CTHT_0041370 (NAD-dependent epimerase/dehydratase domain-containing protein), Chaetomium thermophilum

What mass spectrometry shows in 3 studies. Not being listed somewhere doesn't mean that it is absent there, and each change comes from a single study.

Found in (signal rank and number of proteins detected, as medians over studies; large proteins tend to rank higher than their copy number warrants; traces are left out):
* mycelium [#1600 of 3700 (1 study)]
* cultured cells [#2000 of 5000 (1 study)]

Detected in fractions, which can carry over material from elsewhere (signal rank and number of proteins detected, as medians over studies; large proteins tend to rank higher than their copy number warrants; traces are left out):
* cultured cells, high-molecular-weight SEC fractions [#860 of 3000 (1 study)]